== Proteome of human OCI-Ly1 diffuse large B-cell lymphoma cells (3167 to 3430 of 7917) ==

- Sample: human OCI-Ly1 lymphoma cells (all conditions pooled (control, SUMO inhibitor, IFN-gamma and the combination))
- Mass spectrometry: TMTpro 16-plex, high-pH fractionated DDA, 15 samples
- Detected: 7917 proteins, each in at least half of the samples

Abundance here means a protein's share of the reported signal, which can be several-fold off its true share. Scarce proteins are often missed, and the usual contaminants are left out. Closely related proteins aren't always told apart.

Serine/threonine-protein phosphatase 2A activator (PTPA): 90 ppm; E3 ubiquitin-protein ligase TRIM22 (TRIM22): 90 ppm; Dystroglycan 1 (DAG1): 90 ppm; Histone-lysine N-methyltransferase 2B (KMT2B): 90 ppm; Dehydrogenase/reductase SDR family member 1 (DHRS1): 90 ppm; C2 domain-containing protein 5 (C2CD5): 90 ppm; Tripartite motif-containing protein 14 (TRIM14): 90 ppm; Striatin-3 (STRN3): 90 ppm; Fanconi anemia group J protein (BRIP1): 90 ppm; DnaJ homolog subfamily B member 12 (DNAJB12): 90 ppm; ATPase family AAA domain-containing protein 2B (ATAD2B): 90 ppm; Adapter molecule crk (CRK): 90 ppm; ATPase family gene 2 protein homolog B (AFG2B): 90 ppm; GON-4-like protein (GON4L): 90 ppm; Large ribosomal subunit protein uL24m (MRPL24): 90 ppm; Mitochondrial import inner membrane translocase subunit Tim10 (TIMM10): 90 ppm; Transcription factor E2-alpha (TCF3): 90 ppm; Mediator of RNA polymerase II transcription subunit 24 (MED24): 89 ppm; Interferon-induced protein 44 (IFI44): 89 ppm; Acyl-CoA-binding domain-containing protein 6 (ACBD6): 89 ppm; Mothers against decapentaplegic homolog 3 (SMAD3): 89 ppm; THO complex subunit 6 (THOC6): 89 ppm; Translocation protein SEC62 (SEC62): 89 ppm; DNA-directed RNA polymerase II subunit RPB3 (POLR2C): 89 ppm; Regulator of microtubule dynamics protein 3 (RMDN3): 89 ppm; NAD(P)H oxidoreductase RTN4IP1, mitochondrial (RTN4IP1): 89 ppm; Dysbindin (DTNBP1): 89 ppm; Zinc finger protein Rlf (RLF): 89 ppm; NPC intracellular cholesterol transporter 2 (NPC2): 89 ppm; Calumenin (CALU): 89 ppm.
Chloride channel CLIC-like protein 1 (CLCC1): 89 ppm; Tubulin gamma-1 chain (TUBG1/TUBG2): 89 ppm; tRNA-splicing endonuclease subunit Sen34 (TSEN34): 89 ppm; Signal peptidase complex subunit 2 (SPCS2): 89 ppm; Myb-related protein B (MYBL2): 89 ppm; Transcription initiation factor TFIID subunit 9 (TAF9): 89 ppm; Zinc finger protein 687 (ZNF687): 89 ppm; Intraflagellar transport protein 27 homolog (IFT27): 89 ppm; PDZ and LIM domain protein 5 (PDLIM5): 89 ppm; Syntenin-1 (SDCBP): 89 ppm; Transcription factor HIVEP2 (HIVEP2): 89 ppm; Small ribosomal subunit protein uS11 (RPS14): 89 ppm; HCG1818442, isoform CRA_a (MCRIP1): 89 ppm; PRKC apoptosis WT1 regulator protein (PAWR): 89 ppm; DNA repair endonuclease XPF (ERCC4): 89 ppm; Borealin (CDCA8): 89 ppm; Small ribosomal subunit protein bS6m (MRPS6): 89 ppm; Methylated-DNA--protein-cysteine methyltransferase (MGMT): 88 ppm; Dolichol-phosphate mannosyltransferase subunit 1 (DPM1): 88 ppm; OCIA domain-containing protein 2 (OCIAD2): 88 ppm; Leucine-rich repeat flightless-interacting protein 2 (LRRFIP2): 88 ppm; UBX domain-containing protein 1 (UBXN1): 88 ppm; F-box/WD repeat-containing protein 11 (FBXW11): 88 ppm; Zinc finger protein 830 (ZNF830): 88 ppm; Inositol polyphosphate 5-phosphatase K (INPP5K): 88 ppm; ERI1 exoribonuclease 3 (ERI3): 88 ppm; Coilin (COIL): 88 ppm; Armadillo repeat-containing X-linked protein 3 (ARMCX3): 88 ppm; Centrosomal protein of 55 kDa (CEP55): 88 ppm; Beta-arrestin-2 (ARRB2): 88 ppm.
Plasminogen receptor (KT) (PLGRKT): 88 ppm; AP-4 complex subunit epsilon-1 (AP4E1): 88 ppm; Eukaryotic translation initiation factor 4E transporter (EIF4ENIF1): 88 ppm; Transmembrane 9 superfamily member 3 (TM9SF3): 88 ppm; Translocon-associated protein subunit alpha (SSR1): 88 ppm; Evolutionarily conserved signaling intermediate in Toll pathway, mitochondrial (ECSIT): 88 ppm; Choline transporter-like protein 1 (SLC44A1): 88 ppm; Craniofacial development protein 1 (CFDP1): 88 ppm; Small ribosomal subunit protein eS26 (RPS26/RPS26P11): 88 ppm; Heparan sulfate 2-O-sulfotransferase 1 (HS2ST1): 88 ppm; WASH complex subunit 3 (WASHC3): 88 ppm; Kinase D-interacting substrate of 220 kDa (KIDINS220): 88 ppm; MAU2 chromatid cohesion factor homolog (MAU2): 88 ppm; Oxysterol-binding protein-related protein 9 (OSBPL9): 88 ppm; Low affinity immunoglobulin gamma Fc region receptor II-b (FCGR2B): 88 ppm; BRISC and BRCA1-A complex member 2 (BABAM2): 88 ppm; Ubinuclein-1 (UBN1): 87 ppm; Docking protein 3 (DOK3): 87 ppm; GDP-mannose 4,6 dehydratase (GMDS): 87 ppm; Protein lin-7 homolog C (LIN7C): 87 ppm; ATPase WRNIP1 (WRNIP1): 87 ppm; Ferritin light chain (FTL): 87 ppm; Probable cytosolic iron-sulfur protein assembly protein CIAO1 (CIAO1): 87 ppm; ATP synthase subunit s, mitochondrial (DMAC2L): 87 ppm; Fructose-2,6-bisphosphatase TIGAR (TIGAR): 87 ppm; NADH dehydrogenase [ubiquinone] 1 alpha subcomplex subunit 3 (NDUFA3): 87 ppm; Palmitoyl-protein thioesterase ABHD10, mitochondrial (ABHD10): 87 ppm; AP-4 complex subunit beta-1 (AP4B1): 87 ppm; Ras suppressor protein 1 (RSU1): 87 ppm; Nucleus accumbens-associated protein 1 (NACC1): 87 ppm.
Huntingtin-interacting protein K (HYPK): 87 ppm; NADH dehydrogenase [ubiquinone] 1 beta subcomplex subunit 11, mitochondrial (NDUFB11): 87 ppm; Gelsolin (GSN): 87 ppm; Coiled-coil-helix-coiled-coil-helix domain-containing protein 5 (CHCHD5): 87 ppm; U2 small nuclear ribonucleoprotein auxiliary factor 35 kDa subunit-related protein 2 (ZRSR2): 87 ppm; Rapamycin-insensitive companion of mTOR (RICTOR): 87 ppm; F-box only protein 7 (FBXO7): 87 ppm; Periphilin-1 (PPHLN1): 87 ppm; Dynein light chain 2, cytoplasmic (DYNLL2): 87 ppm; E3 ubiquitin-protein ligase MIB1 (MIB1): 87 ppm; Trafficking protein particle complex subunit 3 (TRAPPC3): 87 ppm; Myocardin-related transcription factor B (MRTFB): 87 ppm; Metastasis-associated protein MTA3 (MTA3): 87 ppm; SAP30-binding protein (SAP30BP): 87 ppm; Mannose-1-phosphate guanylyltransferase regulatory subunit alpha (GMPPA): 87 ppm; Maspardin (SPG21): 87 ppm; Ran-binding protein 6 (RANBP6): 86 ppm; Phosphatidylinositol 4-kinase type 2-alpha (PI4K2A): 86 ppm; Mitochondrial import inner membrane translocase subunit Tim8 B (TIMM8B): 86 ppm; Glutathione S-transferase LANCL1 (LANCL1): 86 ppm; RWD domain-containing protein 1 (RWDD1): 86 ppm; Exosome complex component RRP43 (EXOSC8): 86 ppm; Vacuolar protein sorting-associated protein 29 (VPS29): 86 ppm; Small ribosomal subunit protein mS23 (MRPS23): 86 ppm; WD repeat-containing protein 82 (WDR82): 86 ppm; RNA-binding protein 8A (RBM8A): 86 ppm; ADP-ribose glycohydrolase OARD1 (OARD1): 86 ppm; Uridine-cytidine kinase 2 (UCK2): 86 ppm; Anaphase-promoting complex subunit 4 (ANAPC4): 86 ppm; Titin (TTN): 86 ppm.
MAP/microtubule affinity-regulating kinase 3 (MARK3): 86 ppm; Proteasome subunit alpha type-2 (PSMA2): 86 ppm; Mitogen-activated protein kinase kinase kinase kinase 5 (MAP4K5): 86 ppm; Myc-associated zinc finger protein (MAZ): 86 ppm; Protein PRRC1 (PRRC1): 86 ppm; NmrA-like family domain-containing protein 1 (NMRAL1): 86 ppm; Beta-glucuronidase (GUSB): 86 ppm; Heterogeneous nuclear ribonucleoprotein H2 (HNRNPH2): 86 ppm; Casein kinase II subunit alpha (CSNK2A1/CSNK2A3): 86 ppm; PCNA-associated factor (PCLAF): 86 ppm; Protein adenylyltransferase SelO, mitochondrial (SELENOO): 86 ppm; mRNA-decapping enzyme 1B (DCP1B): 86 ppm; Sperm-associated antigen 7 (SPAG7): 86 ppm; Hydroxymethylglutaryl-CoA lyase, mitochondrial (HMGCL): 86 ppm; Tyrosyl-DNA phosphodiesterase 2 (TDP2): 86 ppm; Selenocysteine insertion sequence-binding protein 2 (SECISBP2): 86 ppm; Bromodomain-containing protein 3 (BRD3): 86 ppm; Protein LTV1 homolog (LTV1): 86 ppm; Fidgetin-like protein 1 (FIGNL1): 86 ppm; Sorbin and SH3 domain-containing protein 2 (SORBS2): 85 ppm; Neutral amino acid transporter B(0) (SLC1A5): 85 ppm; Vesicle-trafficking protein SEC22b (SEC22B): 85 ppm; Cytochrome c oxidase subunit 6C (COX6C): 85 ppm; Spliceosome-associated protein CWC15 homolog (CWC15): 85 ppm; Splicing factor Cactin (CACTIN): 85 ppm; Actin-histidine N-methyltransferase (SETD3): 85 ppm; Threonylcarbamoyl-AMP synthase (YRDC): 85 ppm; Ras-related protein Rab-21 (RAB21): 85 ppm; RRP15-like protein (RRP15): 85 ppm; Inactive histone-lysine N-methyltransferase 2E (KMT2E): 85 ppm.
Small ribosomal subunit protein eS28 (RPS28): 85 ppm; Arginine-glutamic acid dipeptide repeats protein (RERE): 85 ppm; Caspase-2 (CASP2): 85 ppm; Large ribosomal subunit protein eL42 (RPL36A): 85 ppm; Leucine carboxyl methyltransferase 1 (LCMT1): 85 ppm; Mitogen-activated protein kinase kinase kinase 4 (MAP3K4): 85 ppm; COP9 signalosome complex subunit 7a (COPS7A): 85 ppm; Elongator complex protein 4 (ELP4): 85 ppm; Telomerase RNA component interacting RNase (TRIR): 85 ppm; Speckle targeted PIP5K1A-regulated poly(A) polymerase (TUT1): 85 ppm; Centromere protein U (CENPU): 85 ppm; Probable ATP-dependent RNA helicase DHX40 (DHX40): 85 ppm; DnaJ homolog subfamily A member 3, mitochondrial (DNAJA3): 85 ppm; Mitochondrial pyruvate carrier 2 (MPC2): 85 ppm; Microprocessor complex subunit DGCR8 (DGCR8): 85 ppm; Histone acetyltransferase KAT6A (KAT6A): 85 ppm; Small COPII coat GTPase SAR1B (SAR1B): 85 ppm; Kinesin-like protein KIF18B (KIF18B): 85 ppm; Protein PBDC1 (PBDC1): 85 ppm; Tapasin (TAPBP): 85 ppm; Folylpolyglutamate synthase, mitochondrial (FPGS): 85 ppm; Importin subunit alpha-4 (KPNA3): 85 ppm; AF4/FMR2 family member 3 (AFF3): 85 ppm; Translation initiation factor eIF2 assembly protein (CDC123): 85 ppm; DNA ligase 4 (LIG4): 85 ppm; Sorting nexin-27 (SNX27): 85 ppm; Serine/threonine-protein kinase Chk1 (CHEK1): 85 ppm; Serine incorporator 3 (SERINC3): 85 ppm; Protein tyrosine phosphatase type IVA 2 (PTP4A2): 84 ppm; ATP synthase F(0) complex subunit j, mitochondrial (ATP5MJ): 84 ppm.
Mothers against decapentaplegic homolog 1 (SMAD1): 84 ppm; Rho guanine nucleotide exchange factor 6 (ARHGEF6): 84 ppm; Low molecular weight phosphotyrosine protein phosphatase (ACP1): 84 ppm; GH3 domain-containing protein (GHDC): 84 ppm; Ras-related protein Rap-1A (RAP1A): 84 ppm; Centrin-2 (CETN2): 84 ppm; Ubiquitin-like modifier-activating enzyme 7 (UBA7): 84 ppm; Bifunctional coenzyme A synthase (COASY): 84 ppm; Consortin (CNST): 84 ppm; Polypyrimidine tract-binding protein 2 (PTBP2): 84 ppm; Histone lysine demethylase PHF8 (PHF8): 84 ppm; Centromere protein C (CENPC): 84 ppm; Core-binding factor subunit beta (CBFB): 84 ppm; Protein O-glucosyltransferase 1 (POGLUT1): 84 ppm; Destrin (DSTN): 84 ppm; Leucine-rich repeat and calponin homology domain-containing protein 4 (LRCH4): 84 ppm; Lymphocyte antigen 75 (LY75): 84 ppm; DDB1- and CUL4-associated factor 11 (DCAF11): 84 ppm; RNA-binding protein 3 (RBM3): 84 ppm; Transmembrane protein 33 (TMEM33): 84 ppm; Phosphatidate phosphatase LPIN1 (LPIN1): 84 ppm; Metal-response element-binding transcription factor 2 (MTF2): 84 ppm; Nuclear body protein SP140-like protein (SP140L): 84 ppm; Glycosyltransferase 8 domain-containing protein 1 (GLT8D1): 83 ppm; Mitochondrial mRNA pseudouridine synthase RPUSD3 (RPUSD3): 83 ppm; BRISC and BRCA1-A complex member 1 (BABAM1): 83 ppm; Centrosomal protein of 97 kDa (CEP97): 83 ppm; Serine protease FAM111A (FAM111A): 83 ppm; mRNA-capping enzyme (RNGTT): 83 ppm; DNA polymerase alpha subunit B (POLA2): 83 ppm.
Platelet-activating factor acetylhydrolase IB subunit alpha1 (PAFAH1B3): 83 ppm; Ribosomal RNA processing protein 36 homolog (RRP36): 83 ppm; Retinoid-inducible serine carboxypeptidase (SCPEP1): 83 ppm; E3 ubiquitin-protein ligase UBR3 (UBR3): 83 ppm; Peroxisomal targeting signal 1 receptor (PEX5): 83 ppm; Casein kinase II subunit alpha' (CSNK2A2): 83 ppm; Regulator of microtubule dynamics protein 1 (RMDN1): 83 ppm; Cytosolic purine 5'-nucleotidase (NT5C2): 83 ppm; Patatin-like phospholipase domain-containing protein 6 (PNPLA6): 83 ppm; U4/U6.U5 small nuclear ribonucleoprotein 27 kDa protein (SNRNP27): 83 ppm; Transcription initiation factor TFIID subunit 7 (TAF7): 83 ppm; Forkhead box protein P1 (FOXP1): 83 ppm; Polymerase delta-interacting protein 2 (POLDIP2): 83 ppm; Disintegrin and metalloproteinase domain-containing protein 17 (ADAM17): 83 ppm; Lipid scramblase CLPTM1L (CLPTM1L): 83 ppm; Beta-galactosidase (GLB1): 83 ppm; Protein kinase C iota type (PRKCI): 82 ppm; Serine/threonine-protein kinase N2 (PKN2): 82 ppm; Inosine-5'-monophosphate dehydrogenase 1 (IMPDH1): 82 ppm; Pseudouridylate synthase PUS7L (PUS7L): 82 ppm; Regulation of nuclear pre-mRNA domain-containing protein 1A (RPRD1A): 82 ppm; GRB10-interacting GYF protein 1 (GIGYF1): 82 ppm; RNA-binding protein 42 (RBM42): 82 ppm; B-cell receptor-associated protein 29 (BCAP29): 82 ppm; Cell division cycle-associated 7-like protein (CDCA7L): 82 ppm; Telomerase protein component 1 (TEP1): 82 ppm; Cyclin-dependent kinase 5 (CDK5): 82 ppm; Volume-regulated anion channel subunit LRRC8D (LRRC8D): 82 ppm; Uncharacterized protein CXorf38 (CXorf38): 82 ppm; Conserved oligomeric Golgi complex subunit 8 (COG8): 82 ppm.
HAUS augmin-like complex subunit 1 (HAUS1): 82 ppm; Adenosine 5'-monophosphoramidase HINT2 (HINT2): 82 ppm; Large ribosomal subunit protein mL66 (MRPS18A): 82 ppm; Dedicator of cytokinesis protein 6 (DOCK6): 82 ppm; Syntaxin-18 (STX18): 82 ppm; Palmitoyl-protein thioesterase 1 (PPT1): 82 ppm; Mitochondrial carrier homolog 2 (MTCH2): 82 ppm; NPC intracellular cholesterol transporter 1 (NPC1): 82 ppm; Lipid droplet-regulating VLDL assembly factor AUP1 (AUP1): 82 ppm; Translation initiation factor IF-2, mitochondrial (MTIF2): 82 ppm; Isoamyl acetate-hydrolyzing esterase 1 homolog (IAH1): 82 ppm; Protein unc-93 homolog B1 (UNC93B1): 82 ppm; Solute carrier family 12 member 9 (SLC12A9): 82 ppm; Peptidyl-prolyl cis-trans isomerase-like 1 (PPIL1): 82 ppm; Zinc finger MIZ domain-containing protein 2 (ZMIZ2): 82 ppm; Leupaxin (LPXN): 82 ppm; Dehydrogenase/reductase SDR family member 7 (DHRS7): 82 ppm; Flavin reductase (NADPH) (BLVRB): 82 ppm; Kinetochore-associated protein NSL1 homolog (NSL1): 82 ppm; CD180 antigen (CD180): 82 ppm; Angio-associated migratory cell protein (AAMP): 82 ppm; U1 small nuclear ribonucleoprotein C (SNRPC): 82 ppm; PHD finger protein 23 (PHF23): 81 ppm; Actin-related protein 2/3 complex subunit 3 (ARPC3): 81 ppm.